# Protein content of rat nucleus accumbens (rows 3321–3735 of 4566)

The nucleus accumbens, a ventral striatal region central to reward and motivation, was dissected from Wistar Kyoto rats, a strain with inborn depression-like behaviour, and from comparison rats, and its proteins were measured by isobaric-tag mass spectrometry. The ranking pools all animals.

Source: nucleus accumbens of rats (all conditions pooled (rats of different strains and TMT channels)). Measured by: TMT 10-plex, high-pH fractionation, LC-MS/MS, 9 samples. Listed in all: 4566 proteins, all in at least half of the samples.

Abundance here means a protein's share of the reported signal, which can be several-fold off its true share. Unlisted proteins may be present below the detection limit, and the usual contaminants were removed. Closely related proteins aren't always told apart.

rank,gene name,protein name,share (ppm)
3321,Kcna3,Potassium voltage-gated channel subfamily A member 3,17
3322,Cxadr,Coxsackievirus and adenovirus receptor homolog,17
3323,Ubl7,Ubiquitin-like protein 7,17
3324,Crip1,Cysteine-rich protein 1,17
3325,S100a4,Protein S100-A4,17
3326,Slc25a27,Mitochondrial uncoupling protein 4,17
3327,Ctps2,CTP synthase 2,17
3328,Pikfyve,1-phosphatidylinositol 3-phosphate 5-kinase,17
3329,Plscr3,Phospholipid scramblase 3,17
3330,Fn1,Fibronectin,17
3331,Ap3b1,AP-3 complex subunit beta,17
3332,Mlycd,"Malonyl-CoA decarboxylase, mitochondrial",17
3333,Cdc42ep4,CDC42 effector protein 4,17
3334,Hdhd5,Haloacid dehalogenase like hydrolase domain containing 5,17
3335,Asic1,Acid-sensing ion channel 1,17
3336,Serinc1,Serine incorporator 1,17
3337,Igbp1,Immunoglobulin-binding protein 1,17
3338,Cpped1,Serine/threonine-protein phosphatase CPPED1,17
3339,Spock3,"SPARC/osteonectin, cwcv and kazal like domains proteoglycan 3",17
3340,Gpm6b,Neuronal membrane glycoprotein M6-b,17
3341,Farsa,Phenylalanine--tRNA ligase alpha subunit,17
3342,Col6a1,Collagen alpha-1(VI) chain,17
3343,Vamp4,Vesicle-associated membrane protein 4,17
3344,Washc4,WASH complex subunit 4,17
3345,Kti12,Protein KTI12 homolog,17
3346,Celf1,CUGBP Elav-like family member 1,17
3347,Cdh4,Cadherin-4,17
3348,Ak2,"Adenylate kinase 2, mitochondrial",17
3349,C1ql3,Adiponectin j,17
3350,Cog7,Conserved oligomeric Golgi complex subunit 7,17
3351,Adprs,ADP-ribosylhydrolase ARH3,17
3352,Nudt3,Diphosphoinositol polyphosphate phosphohydrolase 1,17
3353,Abcf1,ATP-binding cassette sub-family F member 1,17
3354,Spta1,"Spectrin alpha chain, erythrocytic 1",17
3355,Tsc22d1,TSC22 domain family protein 1,17
3356,Elmod1,ELMO domain containing 1,17
3357,Dhodh,"Dihydroorotate dehydrogenase (quinone), mitochondrial",17
3358,Mcam,Cell surface glycoprotein MUC18,17
3359,Ptprj,Receptor-type tyrosine-protein phosphatase eta,17
3360,Akt1,RAC-alpha serine/threonine-protein kinase,17
3361,Rgs17,Regulator of G-protein signaling 17,17
3362,Get1,Guided entry of tail-anchored proteins factor 1,17
3363,Igf1r,Insulin-like growth factor 1 receptor,17
3364,Ddhd1,DDHD domain containing 1,17
3365,Cox7c,"Cytochrome c oxidase subunit 7C, mitochondrial",17
3366,Magi3,"Membrane-associated guanylate kinase, WW and PDZ domain-containing protein 3",17
3367,Ptprb,protein-tyrosine-phosphatase,17
3368,Tbk1,Serine/threonine-protein kinase TBK1,17
3369,Unc5c,Netrin receptor UNC5C,17
3370,Katnal1,Katanin p60 ATPase-containing subunit A-like 1,17
3371,Pcdhac2,Protocadherin alpha-4,17
3372,Sdsl,Serine dehydratase-like,17
3373,Idi1,Isopentenyl-diphosphate Delta-isomerase 1,17
3374,Tmem106b,Transmembrane protein 106B,17
3375,Gng4,Guanine nucleotide-binding protein subunit gamma,17
3376,Ranbp10,RAN binding protein 10,16
3377,Mpped2,Metallophosphoesterase MPPED2,16
3378,Cacnb2,Voltage-dependent L-type calcium channel subunit beta-2,16
3379,Dmwd,"DM1 locus, WD repeat containing",16
3380,Cbr4,3-oxoacyl-[acyl-carrier-protein] reductase,16
3381,Pick1,PRKCA-binding protein,16
3382,Magoh,Protein mago nashi homolog,16
3383,Bag1,BAG family molecular chaperone regulator 1,16
3384,Nova2,NOVA alternative splicing regulator 2,16
3385,Stx8,Syntaxin-8,16
3386,Kcna1,Potassium voltage-gated channel subfamily A member 1,16
3387,Oxnad1,Oxidoreductase NAD-binding domain-containing protein 1,16
3388,Rps6ka1,Ribosomal protein S6 kinase alpha-1,16
3389,Ubp1,Upstream binding protein 1,16
3390,Jph4,Junctophilin-4,16
3391,Sos1,SOS Ras/Rac guanine nucleotide exchange factor 1,16
3392,Snap47,Synaptosomal-associated protein 47,16
3393,Uqcc1,Ubiquinol-cytochrome c reductase complex assembly factor 1,16
3394,Npc1,NPC intracellular cholesterol transporter 1,16
3395,Rmc1,Regulator of MON1-CCZ1 complex,16
3396,Rgs7bp,Regulator of G-protein signaling 7-binding protein,16
3397,Sh3bp1,SH3 domain-binding protein 1,16
3398,Col4a1,Collagen type IV alpha 1 chain,16
3399,Mecr,"Enoyl-[acyl-carrier-protein] reductase, mitochondrial",16
3400,Inpp4b,"Type II inositol 3,4-bisphosphate 4-phosphatase",16
3401,Itfg1,T-cell immunomodulatory protein,16
3402,Dnajb14,DnaJ homolog subfamily B member 14,16
3403,Ttyh3,Protein tweety homolog,16
3404,Xrn2,5'-3' exoribonuclease,16
3405,Abhd17c,Alpha/beta hydrolase domain-containing protein 17C,16
3406,Ech1,"Delta(3,5)-Delta(2,4)-dienoyl-CoA isomerase, mitochondrial",16
3407,Ccdc90b,"Coiled-coil domain-containing protein 90B, mitochondrial",16
3408,Ric8b,Chaperone Ric-8B,16
3409,Osbpl11,Oxysterol-binding protein,16
3410,Gas2l1,,16
3411,S100a9,Protein S100-A9,16
3412,Cntn4,Contactin-4,16
3413,Atl3,Atlastin-3,16
3414,Plekha1,Pleckstrin homology domain containing A1,16
3415,Raph1,Ras association (RalGDS/AF-6) and pleckstrin homology domains 1,16
3416,Prex2,"Phosphatidylinositol 3,4,5-trisphosphate-dependent Rac exchanger 2 protein",16
3417,Fkbp15,Peptidyl-prolyl cis-trans isomerase,16
3418,Naa50,N-alpha-acetyltransferase 50,16
3419,Lama4,Laminin subunit alpha-4,16
3420,Tecpr2,Tectonin beta-propeller repeat containing 2,16
3421,Wasf2,,16
3422,Angel2,Angel homolog 2,16
3423,Stmn2,Stathmin-2,16
3424,Hid1,HID1 domain containing,16
3425,Mark3,MAP/microtubule affinity-regulating kinase 3,16
3426,Chn2,Beta-chimaerin,16
3427,Lrsam1,Leucine rich repeat and sterile alpha motif containing 1,16
3428,Inppl1,"Phosphatidylinositol 3,4,5-trisphosphate 5-phosphatase 2",16
3429,Mon1a,Vacuolar fusion protein MON1 homolog,16
3430,AABR07021955.1,Delta(14)-sterol reductase LBR,16
3431,Rftn2,Raftlin family member 2,16
3432,Piezo2,Piezo-type mechanosensitive ion channel component 2,16
3433,Hmbs,Porphobilinogen deaminase,16
3434,Mtrex,Exosome RNA helicase MTR4,16
3435,Slc25a10,Mitochondrial dicarboxylate carrier,16
3436,Cplx3,Complexin 3,16
3437,Mia2,MIA SH3 domain ER export factor 2,16
3438,Lrrc4c,Leucine rich repeat containing 4C,16
3439,Fkbp1b,Peptidyl-prolyl cis-trans isomerase FKBP1B,16
3440,Slc7a5,Large neutral amino acids transporter small subunit 1,15
3441,Ccdc115,Vacuolar ATPase assembly protein VMA22,15
3442,Ric8a,Chaperone Ric-8A,15
3443,Golga7,Golgin subfamily A member 7,15
3444,Rwdd4,RWD domain-containing protein 4,15
3445,Fam234a,Protein FAM234A,15
3446,Ube2g2,Ubiquitin-conjugating enzyme E2G 2,15
3447,Nars2,asparagine--tRNA ligase,15
3448,Tbc1d13,TBC1 domain family member 13,15
3449,Actr3b,Actin related protein 3B,15
3450,Nat9,,15
3451,Stat1,Signal transducer and activator of transcription,15
3452,Cpox,"Oxygen-dependent coproporphyrinogen-III oxidase, mitochondrial",15
3453,Ilkap,Integrin-linked kinase-associated serine/threonine phosphatase 2C,15
3454,Babam2,BRISC and BRCA1-A complex member 2,15
3455,Eif3g,Eukaryotic translation initiation factor 3 subunit G,15
3456,Ptrhd1,peptidyl-tRNA hydrolase,15
3457,Mrpl47,,15
3458,Coq5,"2-methoxy-6-polyprenyl-1,4-benzoquinol methylase, mitochondrial",15
3459,Mrrf,"Ribosome-recycling factor, mitochondrial",15
3460,Usp25,Ubiquitin carboxyl-terminal hydrolase,15
3461,Ctcf,Transcriptional repressor CTCF,15
3462,Sez6l,Seizure 6-like protein,15
3463,Tmsb15b2,Thymosin beta,15
3464,Rbp1,Retinol-binding protein 1,15
3465,Gar1,H/ACA ribonucleoprotein complex subunit 1,15
3466,Map4k5,Mitogen-activated protein kinase kinase kinase kinase,15
3467,Xrn1,5'-3' exoribonuclease 1,15
3468,Shfl,Shiftless antiviral inhibitor of ribosomal frameshifting protein homolog,15
3469,Sirt3,NAD-dependent protein deacetylase,15
3470,Mpdz,Multiple PDZ domain protein,15
3471,Cox14,Cytochrome c oxidase assembly protein COX14,15
3472,Elp6,Elongator complex protein 6,15
3473,Nlgn2,Neuroligin-2,15
3474,Zfyve1,Zinc finger FYVE domain-containing protein 1,15
3475,Pex14,Peroxisomal membrane protein PEX14,15
3476,Sqstm1,Sequestosome-1,15
3477,Mrpl28,Large ribosomal subunit protein bL28m,15
3478,Mrps6,Small ribosomal subunit protein bS6m,15
3479,Palm3,Paralemmin 3,15
3480,Ngly1,Peptide-N(4)-(N-acetyl-beta-glucosaminyl)asparagine amidase,15
3481,Kif1b,Kinesin-like protein KIF1B,15
3482,Cisd3,CDGSH iron sulfur domain 3,15
3483,Erbb4,Receptor tyrosine-protein kinase erbB-4,15
3484,Fer,Tyrosine-protein kinase Fer,15
3485,Asph,Aspartyl/asparaginyl beta-hydroxylase,15
3486,Pcyt1a,Choline-phosphate cytidylyltransferase A,15
3487,Psme1,Proteasome activator complex subunit 1,15
3488,Dkk3,Dickkopf-related protein 3,15
3489,Abcf2,ATP-binding cassette sub-family F member 2,15
3490,Ophn1,Oligophrenin-1,15
3491,Pals1,Protein PALS1,15
3492,Prrc1,Protein PRRC1,15
3493,Ythdc2,,15
3494,Ipo13,Importin-13,15
3495,Ncbp2,Nuclear cap-binding protein subunit 2,15
3496,Arvcf,Splicing regulator ARVCF,15
3497,Grik5,"Glutamate receptor ionotropic, kainate 5",15
3498,Aif1,Allograft inflammatory factor 1,15
3499,Baz1b,,15
3500,Arhgef11,Rho guanine nucleotide exchange factor 11,15
3501,Avl9,AVL9 cell migration associated,15
3502,Glyr1,Cytokine-like nuclear factor N-PAC,15
3503,Sf1,Splicing factor 1,15
3504,Abcb9,ABC-type oligopeptide transporter ABCB9,15
3505,Igfbp5,Insulin-like growth factor-binding protein 5,15
3506,Dnajb1,"DnaJ (Hsp40) homolog, subfamily B, member 1 (Predicted), isoform CRA_b",15
3507,Olfm2,Noelin-2,15
3508,Agpat5,,15
3509,Armc8,Armadillo repeat-containing protein 8,15
3510,Tsc22d3,TSC22 domain family protein 3,15
3511,Mboat7,Leukocyte receptor cluster member 4,14
3512,Psmf1,Proteasome inhibitor PI31 subunit,14
3513,Sh3rf2,E3 ubiquitin-protein ligase SH3RF2,14
3514,Scly,Selenocysteine lyase,14
3515,Dhx30,ATP-dependent RNA helicase DHX30,14
3516,Mrpl40,Large ribosomal subunit protein mL40,14
3517,Galm,Galactose mutarotase,14
3518,RT1-A2,"Class I histocompatibility antigen, Non-RT1.A alpha-1 chain",14
3519,Dnajb11,DnaJ homolog subfamily B member 11,14
3520,Nck2,Cytoplasmic protein,14
3521,Oxa1l,"OXA1L, mitochondrial inner membrane protein",14
3522,Utrn,Utrophin,14
3523,Scrn3,Secernin 3,14
3524,Timm8b,Mitochondrial import inner membrane translocase subunit Tim8 B,14
3525,Rpl36,Large ribosomal subunit protein eL36,14
3526,Ahctf1,AT hook containing transcription factor 1,14
3527,ENSRNOG00000068908,Ig-like domain-containing protein,14
3528,Arhgdib,,14
3529,F1LU03,Glyceraldehyde-3-phosphate dehydrogenase,14
3530,Bag3,,14
3531,Pgm5,Phosphoglucomutase-like protein 5,14
3532,Gab1,GRB2-associated binding protein 1,14
3533,Abl2,Tyrosine-protein kinase,14
3534,Zfp512,Zinc finger protein 512,14
3535,Bace1,Beta-secretase 1,14
3536,Dapk1,Death-associated protein kinase 1,14
3537,Pja2,E3 ubiquitin-protein ligase Praja-2,14
3538,Armcx3,Armadillo repeat-containing X-linked protein 3,14
3539,Pdxdc1,Pyridoxal-dependent decarboxylase domain-containing protein 1,14
3540,Nsdhl,"Sterol-4-alpha-carboxylate 3-dehydrogenase, decarboxylating",14
3541,Hsdl2,Hydroxysteroid dehydrogenase-like protein 2,14
3542,Gbf1,Golgi brefeldin A resistant guanine nucleotide exchange factor 1,14
3543,Hspa2,Heat shock-related 70 kDa protein 2,14
3544,Gtf3c4,General transcription factor IIIC subunit 4,14
3545,Rnf170,,14
3546,Ncstn,Nicastrin,14
3547,Fip1l1,Pre-mRNA 3'-end-processing factor FIP1,14
3548,Tmcc1,Transmembrane and coiled-coil domain family 1,14
3549,Prkaa2,5'-AMP-activated protein kinase catalytic subunit alpha-2,14
3550,Cep131,Centrosomal protein 131,14
3551,Nup85,Nuclear pore complex protein Nup85,14
3552,Rpl29,Large ribosomal subunit protein eL29,14
3553,Epb41,Protein 4.1,14
3554,Klhl22,Kelch-like protein 22,14
3555,Sec61b,,14
3556,Dbndd2,,14
3557,Ppp1r13b,"Protein phosphatase 1, regulatory subunit 13B",14
3558,Smad3,Mothers against decapentaplegic homolog 3,14
3559,Arid1b,AT-rich interaction domain 1B,14
3560,Rtn4ip1,,14
3561,Tmed10,Transmembrane emp24 domain-containing protein 10,14
3562,Plrg1,Pleiotropic regulator 1,14
3563,Ptprg,protein-tyrosine-phosphatase,14
3564,Sar1b,Small COPII coat GTPase SAR1B,14
3565,Gatd1,Glutamine amidotransferase-like class 1 domain-containing protein 1,14
3566,Skic2,SKI2 subunit of superkiller complex,14
3567,Nolc1,Nucleolar and coiled-body phosphoprotein 1,14
3568,Tac3,Tachykinin-3,14
3569,Commd2,COMM domain containing 2,14
3570,Commd10,COMM domain containing 10,14
3571,Isca2,Iron-sulfur cluster assembly 2,14
3572,Q642A4,UPF0598 protein C8orf82 homolog,14
3573,Anks1a,Ankyrin repeat and sterile alpha motif domain containing 1A,14
3574,Ptprf,Receptor-type tyrosine-protein phosphatase F,14
3575,Dzip3,RING-type E3 ubiquitin transferase,14
3576,Col1a2,Collagen alpha-2(I) chain,13
3577,Ptpdc1,,13
3578,Uxt,Protein UXT,13
3579,Tnfrsf21,Tumor necrosis factor receptor superfamily member 21,13
3580,Grid1,"Glutamate receptor ionotropic, delta-1",13
3581,Cad,Multifunctional protein CAD,13
3582,Zc3h14,Zinc finger CCCH domain-containing protein 14,13
3583,Sh2b1,SH2B adapter protein 1,13
3584,Pds5b,Sister chromatid cohesion protein PDS5 homolog B,13
3585,Map3k20,Mitogen-activated protein kinase kinase kinase 20,13
3586,Kctd13,,13
3587,St8sia3,"ST8 alpha-N-acetyl-neuraminide alpha-2,8-sialyltransferase 3",13
3588,Ntpcr,"Nucleoside-triphosphatase, cancer-related",13
3589,Chchd2,,13
3590,Lama1,Basement membrane-specific heparan sulfate proteoglycan core protein,13
3591,Pla2g6,85/88 kDa calcium-independent phospholipase A2,13
3592,Ppp1cc,Serine/threonine-protein phosphatase PP1-gamma catalytic subunit,13
3593,Wwc1,WW and C2 domain containing 1,13
3594,Ccn3,CCN family member 3,13
3595,Dus2,,13
3596,Abhd16a,Phosphatidylserine lipase ABHD16A,13
3597,Tcf25,Transcription factor 25,13
3598,Ciao1,Probable cytosolic iron-sulfur protein assembly protein CIAO1,13
3599,Mark4,non-specific serine/threonine protein kinase,13
3600,Btbd17,BTB domain containing 17,13
3601,Gabra4,Gamma-aminobutyric acid receptor subunit alpha-4,13
3602,S100a1,Protein S100-A1,13
3603,Fgd4,"FYVE, RhoGEF and PH domain-containing protein 4",13
3604,Apoa2,Apolipoprotein A-II,13
3605,Serpinb9,,13
3606,Scrg1,Scrapie-responsive protein 1,13
3607,Rgs8,Regulator of G-protein signaling 8,13
3608,Kiaa1671,KIAA1671 homolog,13
3609,Srsf5,Serine/arginine-rich splicing factor 5,13
3610,Inpp5j,"Phosphatidylinositol 4,5-bisphosphate 5-phosphatase A",13
3611,Umps,,13
3612,Ppm1g,Protein phosphatase 1G,13
3613,Taf15,TATA-box binding protein associated factor 15,13
3614,Dync2h1,Cytoplasmic dynein 2 heavy chain 1,13
3615,Clvs2,Clavesin-2,13
3616,Ttc1,Tetratricopeptide repeat protein 1,13
3617,Limk1,LIM domain kinase 1,13
3618,Pde4a,"3',5'-cyclic-AMP phosphodiesterase 4A",13
3619,Ubac1,Ubiquitin-associated domain-containing protein 1,13
3620,Sbf2,LOC691036 protein,13
3621,Gclm,Glutamate--cysteine ligase regulatory subunit,13
3622,Rtkn,Rhotekin,13
3623,Ankrd34a,Ankyrin repeat domain-containing protein 34A,13
3624,Brinp1,BMP/retinoic acid-inducible neural-specific protein 1,13
3625,Sltm,SAFB-like transcription modulator,13
3626,Snx17,Sorting nexin-17,13
3627,Jakmip3,Janus kinase and microtubule interacting protein 3,13
3628,Golga2,Golgin subfamily A member 2,13
3629,Erbin,Erbb2 interacting protein,13
3630,Grid2,"Glutamate receptor ionotropic, delta-2",13
3631,Gabrb2,Gamma-aminobutyric acid receptor subunit beta-2,13
3632,Gns,N-acetylglucosamine-6-sulfatase,13
3633,Ndufb4,NADH dehydrogenase [ubiquinone] 1 beta subcomplex subunit 4,13
3634,LOC317214,,13
3635,Ncor2,Nuclear receptor co-repressor 2,13
3636,Tpmt,Thiopurine S-methyltransferase,13
3637,Drg1,Developmentally-regulated GTP-binding protein 1,13
3638,Tbcel,Tubulin-specific chaperone cofactor E-like protein,13
3639,Ugt8,2-hydroxyacylsphingosine 1-beta-galactosyltransferase,13
3640,Mybbp1a,Myb-binding protein 1A,13
3641,Ube2r2,E2 ubiquitin-conjugating enzyme,13
3642,Parp1,Poly [ADP-ribose] polymerase 1,13
3643,Dynlrb1,Dynein light chain roadblock-type 1,13
3644,Lamp5,Lysosome-associated membrane glycoprotein 5,13
3645,Tmem63b,Transmembrane protein 63B,13
3646,Ptprr,Receptor-type tyrosine-protein phosphatase R,13
3647,Evi5l,Ecotropic viral integration site 5-like,13
3648,Gmppa,Mannose-1-phosphate guanylyltransferase regulatory subunit alpha,13
3649,Tmem109,Voltage-gated monoatomic cation channel TMEM109,13
3650,Ago1,Protein argonaute,12
3651,Chkb,Choline/ethanolamine kinase,12
3652,Kctd4,Potassium channel tetramerization domain containing 4,12
3653,Hdac2,Histone deacetylase,12
3654,Cc2d1b,Coiled-coil and C2 domain-containing protein 1B,12
3655,Wipf2,"WAS/WASL interacting protein family, member 2",12
3656,Tnks1bp1,Tankyrase 1 binding protein 1,12
3657,Mrps5,Small ribosomal subunit protein uS5m,12
3658,Fdft1,Squalene synthase,12
3659,Ripor2/Ftl1,Rho family-interacting cell polarization regulator 2,12
3660,Cdk17,Cyclin-dependent kinase 17,12
3661,Zfp207,"RCG33491, isoform CRA_b",12
3662,Tmed2,Transmembrane emp24 domain-containing protein 2,12
3663,Skic8,Superkiller complex protein 8,12
3664,Gstt3,,12
3665,Slirp,"SRA stem-loop-interacting RNA-binding protein, mitochondrial",12
3666,Vps8,VPS8 subunit of CORVET complex,12
3667,Flad1,,12
3668,Islr2,Immunoglobulin superfamily containing leucine-rich repeat protein 2,12
3669,Tcaf1,TRPM8 channel-associated factor 1,12
3670,Pag1,Phosphoprotein associated with glycosphingolipid-enriched microdomains 1,12
3671,Fetub,Fetuin-B,12
3672,Mapk8ip1,C-Jun-amino-terminal kinase-interacting protein 1,12
3673,Ubr1,E3 ubiquitin-protein ligase,12
3674,Golga4,Golgin subfamily A member 4,12
3675,Fut8,"Alpha-(1,6)-fucosyltransferase",12
3676,Ubtf,Nucleolar transcription factor 1,12
3677,Kpna4,Importin subunit alpha,12
3678,Spcs2,Signal peptidase complex subunit 2,12
3679,Fam177a1,,12
3680,Mrps11,Mitochondrial ribosomal protein S11,12
3681,Olfm3,Noelin-3,12
3682,Xrcc6,X-ray repair cross-complementing protein 6,12
3683,Pfkfb2,"6-phosphofructo-2-kinase/fructose-2,6-bisphosphatase 2",12
3684,Ngb,Neuroglobin,12
3685,Entpd3,Ectonucleoside triphosphate diphosphohydrolase 3,12
3686,Fam81a,Protein FAM81A,12
3687,Hmgb2,High mobility group protein B2,12
3688,Rgs10,Regulator of G-protein signaling 10,12
3689,Bola1,BolA-like protein 1,12
3690,Mkrn2,E3 ubiquitin-protein ligase makorin-2,12
3691,Dpp9,dipeptidyl-peptidase IV,12
3692,Fam241b,"Family with sequence similarity 241 member B, pseudogene 1",12
3693,Xirp2,Xin actin-binding repeat-containing protein 2,12
3694,Focad,Focadhesin,12
3695,Spata2,Spermatogenesis-associated protein 2,12
3696,Vps37b,VPS37B subunit of ESCRT-I,12
3697,Ptcd3,Small ribosomal subunit protein mS39,12
3698,Pdf,Peptide deformylase,12
3699,Ecsit,"Evolutionarily conserved signaling intermediate in Toll pathway, mitochondrial",12
3700,Cog4,Conserved oligomeric Golgi complex subunit 4,12
3701,Raf1,RAF proto-oncogene serine/threonine-protein kinase,12
3702,Dennd11,DENN domain-containing protein 11,12
3703,Ctnnbl1,Beta-catenin-like protein 1,12
3704,Timm22,Mitochondrial import inner membrane translocase subunit Tim22,12
3705,Ckap4,Cytoskeleton-associated protein 4,12
3706,Trip11,Thyroid hormone receptor interactor 11,12
3707,Cavin2,Caveolae-associated protein 2,12
3708,Synm,Synemin,12
3709,Efl1,Elongation factor-like GTPase 1,12
3710,Plcxd3,"Phosphatidylinositol-specific phospholipase C, X domain containing 3",12
3711,Phactr3,Phosphatase and actin regulator 3,12
3712,Ptma,Prothymosin alpha,12
3713,Becn1,Beclin-1,12
3714,Rgs12,Regulator of G-protein signaling 12,12
3715,Edf1,Endothelial differentiation-related factor 1,12
3716,Atpaf1,ATP synthase mitochondrial F1 complex assembly factor 1,12
3717,Abhd14b,Putative protein-lysine deacylase ABHD14B,12
3718,Myo1c,Unconventional myosin-Ic,12
3719,Prkn,E3 ubiquitin-protein ligase parkin,12
3720,Hspa14,Heat shock 70 kDa protein 14,12
3721,Nme7,Nucleoside diphosphate kinase homolog 7,12
3722,Ccdc25,Coiled-coil domain-containing protein 25,12
3723,Cacnb4,Voltage-dependent L-type calcium channel subunit beta-4,12
3724,Pogz,Pogo transposable element with ZNF domain,12
3725,Inpp5k,Inositol polyphosphate-5-phosphatase K,12
3726,Slco1c1,Solute carrier organic anion transporter family member 1C1,12
3727,Qrsl1,"Glutamyl-tRNA(Gln) amidotransferase subunit A, mitochondrial",12
3728,Amz2,Archaemetzincin-2,11
3729,Ccdc91,Coiled-coil domain-containing protein 91,11
3730,Dock11,Dedicator of cytokinesis 11,11
3731,Uchl5,Ubiquitin carboxyl-terminal hydrolase,11
3732,Cep97,Centrosomal protein of 97 kDa,11
3733,Pigt,"Phosphatidylinositol glycan anchor biosynthesis, class T",11
3734,Spata13,Spermatogenesis associated 13,11
3735,Tsc1,Hamartin,11